# Os07g0264100 (Os07g0264100 protein) in Oryza sativa

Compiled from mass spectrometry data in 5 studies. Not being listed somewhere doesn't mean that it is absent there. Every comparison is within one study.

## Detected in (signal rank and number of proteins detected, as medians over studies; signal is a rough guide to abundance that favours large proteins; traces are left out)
* leaf; no. 2100 of 7500 (3 studies, 1600 to 3100)
* shoot; no. 1800 of 4300 (1 study)
* shoot (Oryza sativa with Rhizoctonia solani); no. 1800 of 4300 (1 study)
* seedling; no. 1800 of 4200 (1 study)
* seed; no. 2300 of 6000 (1 study)

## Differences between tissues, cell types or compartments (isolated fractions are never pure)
* seed vs leaf, in Oryza sativa: 1.5-fold lower (n=3)